Title: A0A287K0K5 (Eukaryotic translation initiation factor 3 subunit A), Hordeum vulgare

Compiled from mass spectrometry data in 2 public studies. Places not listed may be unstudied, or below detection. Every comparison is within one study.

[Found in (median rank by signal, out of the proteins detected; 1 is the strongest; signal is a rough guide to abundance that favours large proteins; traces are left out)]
  root; rank 440 of 1900 (1 study)
  shoot; rank 570 of 1800 (1 study)

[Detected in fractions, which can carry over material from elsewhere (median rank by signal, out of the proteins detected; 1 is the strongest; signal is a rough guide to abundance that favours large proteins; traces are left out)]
  root tip, chromosome-depleted fraction; rank 360 of 4200 (1 study)